Title: Protein abundance in leaves of unstressed Cleopatra mandarin (Citrus reshni) (1 to 173 of 1385)

Cleopatra mandarin is a citrus rootstock known for tolerating drought and salinity but not high temperatures. Fully expanded leaves were harvested from plants grown under control conditions as the baseline for stress experiments. Proteins were matched to the sweet orange protein database, so identifications rely on homology between the two citrus species.

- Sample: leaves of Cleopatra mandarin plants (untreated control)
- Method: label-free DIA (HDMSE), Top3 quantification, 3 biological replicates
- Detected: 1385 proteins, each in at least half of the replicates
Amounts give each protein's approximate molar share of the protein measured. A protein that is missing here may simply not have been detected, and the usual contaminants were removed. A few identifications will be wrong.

{"gene or accession": "rbcL", "description": "Ribulose bisphosphate carboxylase large chain", "abundance (%)": 1.4}
{"gene or accession": "XP_006482254.1", "description": "Ribulose bisphosphate carboxylase small chain, chloroplastic-like", "abundance (%)": 1.3}
{"gene or accession": "XP_006486397.1", "description": "Ribulose bisphosphate carboxylase/oxygenase activase 1, chloroplastic isoform x1", "abundance (%)": 0.97}
{"gene or accession": "XP_006467509.1", "description": "Chlorophyll a-b binding protein of lhcii type 1", "abundance (%)": 0.95}
{"gene or accession": "XP_006495232.1", "description": "Lectin", "abundance (%)": 0.85}
{"gene or accession": "XP_006475932.1", "description": "Seed lectin-like", "abundance (%)": 0.77}
{"gene or accession": "atpB", "description": "ATP synthase subunit beta, chloroplastic", "abundance (%)": 0.73}
{"gene or accession": "XP_006478132.1", "description": "21 kda seed protein-like", "abundance (%)": 0.68}
{"gene or accession": "XP_006473790.1", "description": "Catalase-like isoform x2", "abundance (%)": 0.62}
{"gene or accession": "XP_006469510.1", "description": "Chlorophyll a-b binding protein 151, chloroplastic", "abundance (%)": 0.61}
{"gene or accession": "XP_006466690.1", "description": "Oxygen-evolving enhancer protein 1, chloroplastic", "abundance (%)": 0.58}
{"gene or accession": "XP_006476057.1", "description": "Probable lactoylglutathione lyase, chloroplastic isoform x2", "abundance (%)": 0.54}
{"gene or accession": "XP_006487372.1", "description": "Fructose-bisphosphate aldolase 1, chloroplastic", "abundance (%)": 0.54}
{"gene or accession": "XP_006466405.1", "description": "Probable xyloglucan endotransglucosylase/hydrolase protein 6", "abundance (%)": 0.53}
{"gene or accession": "NP_001275778.1", "description": "Psi reaction center subunit iii", "abundance (%)": 0.51}
{"gene or accession": "XP_024950220.1", "description": "Uncharacterized protein loc112497039", "abundance (%)": 0.51}
{"gene or accession": "XP_006493789.1", "description": "Phosphoglycerate kinase, chloroplastic", "abundance (%)": 0.5}
{"gene or accession": "XP_006478298.1", "description": "Chlorophyll a-b binding protein cp26, chloroplastic", "abundance (%)": 0.49}
{"gene or accession": "XP_006468948.1", "description": "Glyceraldehyde-3-phosphate dehydrogenase a, chloroplastic", "abundance (%)": 0.49}
{"gene or accession": "XP_006485001.1", "description": "Oxygen-evolving enhancer protein 2, chloroplastic", "abundance (%)": 0.48}
{"gene or accession": "XP_006483438.1", "description": "Aspartate aminotransferase, chloroplastic isoform x2", "abundance (%)": 0.48}
{"gene or accession": "XP_006485430.1", "description": "Glycine cleavage system h protein, mitochondrial", "abundance (%)": 0.46}
{"gene or accession": "atpA", "description": "ATP synthase subunit alpha, chloroplastic", "abundance (%)": 0.46}
{"gene or accession": "XP_006488195.1", "description": "L-ascorbate peroxidase, cytosolic isoform x2", "abundance (%)": 0.45}
{"gene or accession": "XP_006467413.1", "description": "Aminomethyltransferase, mitochondrial", "abundance (%)": 0.45}
{"gene or accession": "XP_006472781.1", "description": "Photosystem ii 22 kda protein, chloroplastic", "abundance (%)": 0.44}
{"gene or accession": "XP_006475931.1", "description": "Glycine dehydrogenase (decarboxylating), mitochondrial", "abundance (%)": 0.44}
{"gene or accession": "XP_006465750.1", "description": "Aspartyl protease aed3", "abundance (%)": 0.44}
{"gene or accession": "XP_006467954.1", "description": "Oxygen-evolving enhancer protein 3-2, chloroplastic", "abundance (%)": 0.44}
{"gene or accession": "XP_006466953.1", "description": "Ferredoxin--nadp reductase, leaf-type isozyme, chloroplastic", "abundance (%)": 0.43}
{"gene or accession": "XP_006470326.1", "description": "Carbonic anhydrase 2-like isoform x1", "abundance (%)": 0.43}
{"gene or accession": "XP_006481573.1", "description": "2-cys peroxiredoxin bas1, chloroplastic", "abundance (%)": 0.43}
{"gene or accession": "XP_006488147.1", "description": "Elongation factor 1-alpha", "abundance (%)": 0.42}
{"gene or accession": "XP_006484736.1", "description": "Aspartic proteinase cdr1-like", "abundance (%)": 0.42}
{"gene or accession": "XP_006471243.2", "description": "Chlorophyll a-b binding protein 8, chloroplastic", "abundance (%)": 0.41}
{"gene or accession": "XP_006494019.1", "description": "Chlorophyll a-b binding protein cp24 10a, chloroplastic", "abundance (%)": 0.4}
{"gene or accession": "XP_006487560.1", "description": "Uncharacterized protein loc102622193", "abundance (%)": 0.4}
{"gene or accession": "XP_006466288.1", "description": "Peroxidase 4-like", "abundance (%)": 0.39}
{"gene or accession": "XP_006487839.1", "description": "Putative phosphatidylglycerol/phosphatidylinositol transfer protein ddb_g0282179", "abundance (%)": 0.39}
{"gene or accession": "XP_006492678.1", "description": "Peroxidase a2", "abundance (%)": 0.38}
{"gene or accession": "XP_006464671.1", "description": "Chlorophyll a-b binding protein 13, chloroplastic", "abundance (%)": 0.38}
{"gene or accession": "XP_006478134.1", "description": "Kunitz trypsin inhibitor 2", "abundance (%)": 0.38}
{"gene or accession": "XP_006477857.1", "description": "21 kda seed protein-like", "abundance (%)": 0.37}
{"gene or accession": "XP_006465039.1", "description": "kunitz trypsin inhibitor 2-like", "abundance (%)": 0.37}
{"gene or accession": "XP_006474179.1", "description": "Histone h4", "abundance (%)": 0.37}
{"gene or accession": "NP_001275788.1", "description": "Psi reaction center subunit ii", "abundance (%)": 0.36}
{"gene or accession": "NP_001275862.1", "description": "Psi reaction center subunit ii", "abundance (%)": 0.36}
{"gene or accession": "XP_006468422.1", "description": "Photosystem i reaction center subunit iii, chloroplastic", "abundance (%)": 0.36}
{"gene or accession": "XP_006473794.1", "description": "Catalase isozyme 1 isoform x2", "abundance (%)": 0.36}
{"gene or accession": "NP_001276071.1", "description": "Uncharacterized protein loc102623101", "abundance (%)": 0.36}
{"gene or accession": "XP_006482271.1", "description": "14-3-3-like protein a", "abundance (%)": 0.35}
{"gene or accession": "XP_006481019.1", "description": "Chlorophyll a-b binding protein cp29.1, chloroplastic", "abundance (%)": 0.35}
{"gene or accession": "XP_006493389.1", "description": "Heat shock 70 kda protein 5-like", "abundance (%)": 0.35}
{"gene or accession": "XP_024948924.1", "description": "Heat shock 70 kda protein 6, chloroplastic", "abundance (%)": 0.35}
{"gene or accession": "XP_006484100.1", "description": "Chlorophyll a-b binding protein, chloroplastic", "abundance (%)": 0.35}
{"gene or accession": "psbB", "description": "Photosystem II CP47 reaction center protein", "abundance (%)": 0.34}
{"gene or accession": "NP_001306991.1", "description": "Glucan endo-1,3-beta-glucosidase-like precursor", "abundance (%)": 0.33}
{"gene or accession": "XP_006478135.1", "description": "Kunitz trypsin inhibitor 2-like", "abundance (%)": 0.32}
{"gene or accession": "XP_006469814.1", "description": "Cytochrome b6-f complex iron-sulfur subunit, chloroplastic", "abundance (%)": 0.32}
{"gene or accession": "NP_001306999.1", "description": "Endochitinase-like precursor", "abundance (%)": 0.32}
{"gene or accession": "XP_006485676.1", "description": "Malate dehydrogenase, mitochondrial", "abundance (%)": 0.32}
{"gene or accession": "XP_006490909.1", "description": "Transketolase, chloroplastic", "abundance (%)": 0.32}
{"gene or accession": "XP_006464776.1", "description": "Early nodulin-like protein 2", "abundance (%)": 0.31}
{"gene or accession": "XP_006490118.1", "description": "Heat shock 22 kda protein, mitochondrial", "abundance (%)": 0.31}
{"gene or accession": "XP_015387348.1", "description": "Uncharacterized protein loc107177670", "abundance (%)": 0.31}
{"gene or accession": "psaC", "description": "Photosystem I iron-sulfur center", "abundance (%)": 0.31}
{"gene or accession": "XP_006476755.1", "description": "Aldehyde dehydrogenase family 2 member b4, mitochondrial", "abundance (%)": 0.3}
{"gene or accession": "psbC", "description": "Photosystem II CP43 reaction center protein", "abundance (%)": 0.3}
{"gene or accession": "XP_006489239.1", "description": "Glutamine synthetase leaf isozyme, chloroplastic", "abundance (%)": 0.3}
{"gene or accession": "XP_006468800.1", "description": "Atp synthase subunit beta, mitochondrial", "abundance (%)": 0.3}
{"gene or accession": "XP_006468488.1", "description": "chaperonin 60 subunit alpha 2, chloroplastic", "abundance (%)": 0.3}
{"gene or accession": "XP_006481575.1", "description": "Probable aspartyl protease at4g16563", "abundance (%)": 0.3}
{"gene or accession": "XP_006487404.1", "description": "Triosephosphate isomerase, chloroplastic", "abundance (%)": 0.29}
{"gene or accession": "XP_006466351.1", "description": "Serine hydroxymethyltransferase, mitochondrial-like", "abundance (%)": 0.28}
{"gene or accession": "XP_006477967.1", "description": "(s)-2-hydroxy-acid oxidase glo1", "abundance (%)": 0.28}
{"gene or accession": "XP_006477738.1", "description": "Epidermis-specific secreted glycoprotein ep1-like", "abundance (%)": 0.27}
{"gene or accession": "XP_006470778.1", "description": "Cinnamoyl-coa reductase 2 isoform x1", "abundance (%)": 0.27}
{"gene or accession": "XP_006471634.1", "description": "Pectin acetylesterase 8", "abundance (%)": 0.27}
{"gene or accession": "XP_006486019.1", "description": "Glutathione s-transferase dhar2-like", "abundance (%)": 0.27}
{"gene or accession": "XP_006481883.1", "description": "Fructose-bisphosphate aldolase 6, cytosolic", "abundance (%)": 0.26}
{"gene or accession": "XP_006485768.1", "description": "Protein aspartic protease in guard cell 1", "abundance (%)": 0.26}
{"gene or accession": "XP_006480857.1", "description": "Ribulose bisphosphate carboxylase/oxygenase activase 2, chloroplastic", "abundance (%)": 0.26}
{"gene or accession": "XP_006472827.1", "description": "Uncharacterized protein loc102617553", "abundance (%)": 0.26}
{"gene or accession": "XP_024957806.1", "description": "Uncharacterized protein at4g06744-like, partial", "abundance (%)": 0.26}
{"gene or accession": "XP_006492541.1", "description": "Adenosylhomocysteinase", "abundance (%)": 0.26}
{"gene or accession": "XP_006476982.1", "description": "Glyceraldehyde-3-phosphate dehydrogenase gapc1, cytosolic isoform x1", "abundance (%)": 0.26}
{"gene or accession": "XP_006483511.1", "description": "Aspartyl protease family protein at5g10770", "abundance (%)": 0.25}
{"gene or accession": "psbA", "description": "Photosystem II protein D1", "abundance (%)": 0.24}
{"gene or accession": "XP_015382241.1", "description": "endochitinase 1-like, partial", "abundance (%)": 0.24}
{"gene or accession": "XP_006477737.1", "description": "Epidermis-specific secreted glycoprotein ep1-like", "abundance (%)": 0.24}
{"gene or accession": "XP_006486375.1", "description": "Sedoheptulose-1,7-bisphosphatase, chloroplastic", "abundance (%)": 0.24}
{"gene or accession": "XP_024957586.1", "description": "Epidermis-specific secreted glycoprotein ep1-like", "abundance (%)": 0.24}
{"gene or accession": "XP_006480841.1", "description": "Uncharacterized protein at5g02240-like", "abundance (%)": 0.23}
{"gene or accession": "XP_006486727.1", "description": "Glycerate dehydrogenase", "abundance (%)": 0.23}
{"gene or accession": "XP_006492632.1", "description": "Protein exordium-like 2", "abundance (%)": 0.23}
{"gene or accession": "XP_006492674.1", "description": "Peroxidase e5-like", "abundance (%)": 0.22}
{"gene or accession": "XP_006483380.1", "description": "Atp synthase subunit b', chloroplastic", "abundance (%)": 0.22}
{"gene or accession": "XP_006487045.1", "description": "Caffeoyl-coa o-methyltransferase", "abundance (%)": 0.22}
{"gene or accession": "psaB", "description": "Photosystem I P700 chlorophyll a apoprotein A2", "abundance (%)": 0.22}
{"gene or accession": "XP_006473724.1", "description": "Plastocyanin", "abundance (%)": 0.22}
{"gene or accession": "XP_015387775.1", "description": "Superoxide dismutase fe, chloroplastic-like isoform x3", "abundance (%)": 0.22}
{"gene or accession": "XP_006483938.1", "description": "Glutamate--glyoxylate aminotransferase 2", "abundance (%)": 0.22}
{"gene or accession": "PECS-1.1", "description": "Pectinesterase 1", "abundance (%)": 0.22}
{"gene or accession": "XP_006467325.1", "description": "Multicystatin", "abundance (%)": 0.22}
{"gene or accession": "XP_006482556.1", "description": "Aldose 1-epimerase-like", "abundance (%)": 0.22}
{"gene or accession": "XP_006469709.1", "description": "Peroxidase 3", "abundance (%)": 0.21}
{"gene or accession": "XP_006486329.1", "description": "Chlorophyll a-b binding protein cp29.3, chloroplastic", "abundance (%)": 0.21}
{"gene or accession": "XP_024953162.1", "description": "36.4 kda proline-rich protein", "abundance (%)": 0.21}
{"gene or accession": "psaA", "description": "Photosystem I P700 chlorophyll a apoprotein A1", "abundance (%)": 0.21}
{"gene or accession": "XP_006488046.1", "description": "Rubisco large subunit-binding protein subunit alpha", "abundance (%)": 0.21}
{"gene or accession": "XP_006489733.1", "description": "Malate dehydrogenase", "abundance (%)": 0.2}
{"gene or accession": "XP_006481181.1", "description": "non-specific lipid-transfer protein 1-like", "abundance (%)": 0.2}
{"gene or accession": "petA", "description": "Cytochrome f", "abundance (%)": 0.2}
{"gene or accession": "XP_006483753.1", "description": "Pyruvate dehydrogenase e1 component subunit alpha, mitochondrial", "abundance (%)": 0.2}
{"gene or accession": "XP_006471453.1", "description": "Phosphoribulokinase, chloroplastic", "abundance (%)": 0.2}
{"gene or accession": "XP_006482889.1", "description": "Adp,atp carrier protein 1, mitochondrial", "abundance (%)": 0.2}
{"gene or accession": "NP_001275826.1", "description": "Cysteine protease cp precursor", "abundance (%)": 0.2}
{"gene or accession": "XP_006472800.1", "description": "Probable l-ascorbate peroxidase 6, chloroplastic/mitochondrial isoform x1", "abundance (%)": 0.2}
{"gene or accession": "XP_006479722.1", "description": "Chloroplast stem-loop binding protein of 41 kda a, chloroplastic", "abundance (%)": 0.2}
{"gene or accession": "XP_006481907.1", "description": "Enolase", "abundance (%)": 0.2}
{"gene or accession": "XP_006472631.1", "description": "Probable beta-d-xylosidase 7", "abundance (%)": 0.19}
{"gene or accession": "XP_006478980.1", "description": "Gdsl esterase/lipase at5g33370-like", "abundance (%)": 0.19}
{"gene or accession": "XP_006464566.1", "description": "Actin-7", "abundance (%)": 0.19}
{"gene or accession": "XP_006473275.1", "description": "Cysteine proteinase rd21a", "abundance (%)": 0.19}
{"gene or accession": "XP_006473831.1", "description": "Glyceraldehyde-3-phosphate dehydrogenase gapb, chloroplastic", "abundance (%)": 0.18}
{"gene or accession": "XP_006478544.1", "description": "2-alkenal reductase (nadp(+)-dependent)", "abundance (%)": 0.18}
{"gene or accession": "XP_006488293.1", "description": "Osmotin-like protein", "abundance (%)": 0.18}
{"gene or accession": "XP_006488297.1", "description": "Heat shock cognate 70 kda protein 2-like", "abundance (%)": 0.18}
{"gene or accession": "XP_006491433.1", "description": "Cathepsin b-like protease 2 isoform x1", "abundance (%)": 0.18}
{"gene or accession": "XP_006465710.1", "description": "Acid phosphatase 1", "abundance (%)": 0.18}
{"gene or accession": "XP_006483850.1", "description": "2-methylene-furan-3-one reductase-like", "abundance (%)": 0.18}
{"gene or accession": "XP_006483030.1", "description": "Pyruvate dehydrogenase e1 component subunit beta-1, mitochondrial", "abundance (%)": 0.17}
{"gene or accession": "XP_006486696.1", "description": "V-type proton atpase subunit b 2", "abundance (%)": 0.17}
{"gene or accession": "XP_024957904.1", "description": "Nucleoside diphosphate kinase 1-like", "abundance (%)": 0.17}
{"gene or accession": "XP_006486803.1", "description": "Malate dehydrogenase, glyoxysomal isoform x1", "abundance (%)": 0.17}
{"gene or accession": "XP_006478102.1", "description": "Glutamate decarboxylase 5-like", "abundance (%)": 0.17}
{"gene or accession": "XP_006474598.1", "description": "Peroxiredoxin q, chloroplastic", "abundance (%)": 0.17}
{"gene or accession": "XP_006488334.1", "description": "Triosephosphate isomerase, cytosolic", "abundance (%)": 0.17}
{"gene or accession": "XP_006492777.1", "description": "Beta-hexosaminidase 2-like", "abundance (%)": 0.17}
{"gene or accession": "XP_006479148.1", "description": "5-methyltetrahydropteroyltriglutamate--homocysteine methyltransferase 1", "abundance (%)": 0.17}
{"gene or accession": "XP_006488950.1", "description": "Rubisco large subunit-binding protein subunit beta, chloroplastic", "abundance (%)": 0.17}
{"gene or accession": "XP_006482536.1", "description": "Mitochondrial outer membrane protein porin of 34 kda", "abundance (%)": 0.17}
{"gene or accession": "XP_006481908.1", "description": "Peroxiredoxin-2e, chloroplastic", "abundance (%)": 0.16}
{"gene or accession": "XP_006469658.1", "description": "Uncharacterized protein loc102627224", "abundance (%)": 0.16}
{"gene or accession": "petB", "description": "Cytochrome b6", "abundance (%)": 0.16}
{"gene or accession": "XP_024958394.1", "description": "Sorbitol dehydrogenase-like isoform x1", "abundance (%)": 0.16}
{"gene or accession": "XP_015387663.1", "description": "Auxin-induced in root cultures protein 12", "abundance (%)": 0.16}
{"gene or accession": "XP_006474693.1", "description": "20 kda chaperonin, chloroplastic", "abundance (%)": 0.16}
{"gene or accession": "XP_006466663.1", "description": "Salicylic acid-binding protein 2-like", "abundance (%)": 0.16}
{"gene or accession": "XP_024952886.1", "description": "L-ascorbate oxidase homolog", "abundance (%)": 0.16}
{"gene or accession": "XP_006489313.1", "description": "Basic 7s globulin-like", "abundance (%)": 0.16}
{"gene or accession": "XP_006471658.1", "description": "Probable aldo-keto reductase 1 isoform x2", "abundance (%)": 0.15}
{"gene or accession": "XP_006480001.1", "description": "Pectinesterase-like", "abundance (%)": 0.15}
{"gene or accession": "atpE", "description": "ATP synthase epsilon chain, chloroplastic", "abundance (%)": 0.15}
{"gene or accession": "XP_024953398.1", "description": "Nadp-dependent malic enzyme", "abundance (%)": 0.15}
{"gene or accession": "XP_006472242.1", "description": "Chloroplast stem-loop binding protein of 41 kda b, chloroplastic isoform x1", "abundance (%)": 0.15}
{"gene or accession": "XP_006484460.1", "description": "Alpha-xylosidase 1", "abundance (%)": 0.15}
{"gene or accession": "XP_006474559.1", "description": "Pectinesterase", "abundance (%)": 0.15}
{"gene or accession": "XP_006481820.1", "description": "Monodehydroascorbate reductase, seedling isozyme-like", "abundance (%)": 0.15}
{"gene or accession": "XP_024954443.1", "description": "Fh protein interacting protein fip2 isoform x3", "abundance (%)": 0.15}
{"gene or accession": "XP_006475251.1", "description": "Probable nad(p)h dehydrogenase (quinone) fqr1-like 1", "abundance (%)": 0.15}
{"gene or accession": "XP_006477999.1", "description": "Photosystem ii 10 kda polypeptide, chloroplastic", "abundance (%)": 0.15}
{"gene or accession": "XP_006488268.1", "description": "histone H2B.3", "abundance (%)": 0.15}
{"gene or accession": "XP_006490742.1", "description": "Beta-glucosidase 44-like", "abundance (%)": 0.15}
{"gene or accession": "XP_006476337.1", "description": "Luminal-binding protein 5", "abundance (%)": 0.15}
{"gene or accession": "XP_006494720.1", "description": "Linoleate 13s-lipoxygenase 2-1, chloroplastic", "abundance (%)": 0.15}
{"gene or accession": "XP_006476894.1", "description": "Elongation factor tu, chloroplastic", "abundance (%)": 0.14}
{"gene or accession": "XP_006475558.1", "description": "Nadp-dependent malic enzyme", "abundance (%)": 0.14}
{"gene or accession": "XP_006464208.1", "description": "Glucan 1,3-beta-glucosidase a-like", "abundance (%)": 0.14}
{"gene or accession": "XP_006473573.1", "description": "Beta-galactosidase 5 isoform x2", "abundance (%)": 0.14}
{"gene or accession": "XP_006485306.1", "description": "Malate dehydrogenase nadp, chloroplastic", "abundance (%)": 0.14}
{"gene or accession": "XP_006482731.1", "description": "40s ribosomal protein s19-3", "abundance (%)": 0.14}
{"gene or accession": "XP_006485647.1", "description": "Adenosine kinase 2", "abundance (%)": 0.14}

Rubisco, its activase and light-harvesting complex proteins lead the list, and the glycine cleavage system of photorespiration is also well represented. Lectins, Kunitz trypsin inhibitors and 21 kDa seed protein-like proteins also rank high, pointing to a sizeable store of defence and storage-type proteins in these leaves.